**Akkermansia muciniphila Thioredoxin domain-containing protein (Amuc_2057)**

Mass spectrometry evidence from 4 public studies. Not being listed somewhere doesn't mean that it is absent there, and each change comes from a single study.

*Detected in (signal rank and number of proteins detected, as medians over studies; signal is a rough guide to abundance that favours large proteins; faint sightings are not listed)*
* cultured cells — #240 of 950 (2 studies, 200 to 270)
* feces (Mus musculus with Bacteroides caecimuris with Akkermansia muciniphila) — #1700 of 3900 (1 study)

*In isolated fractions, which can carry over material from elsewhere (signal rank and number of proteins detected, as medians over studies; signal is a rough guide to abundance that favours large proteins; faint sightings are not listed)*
* cultured cells, extracellular vesicles — #53 of 1200 (1 study)
* cultured cells, EV-free supernatant — #290 of 1000 (1 study)

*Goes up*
* added Akkermansia muciniphila vs Bacteroides caecimuris alone, in control mice [feces of gnotobiotic mice colonized with Bacteroides caecimuris]: quantified only in wild type, +Akkermansia (n=6)
* added Akkermansia muciniphila vs Bacteroides caecimuris alone, in Hsp60-deleted mice [feces of gnotobiotic mice colonized with Bacteroides caecimuris]: quantified only in Hsp60 deletion, +Akkermansia (n=6)

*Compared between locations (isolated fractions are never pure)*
* extracellular vesicles vs EV-free supernatant [secreted fractions of Akkermansia muciniphila culture medium]: 2.5-fold higher (n=3)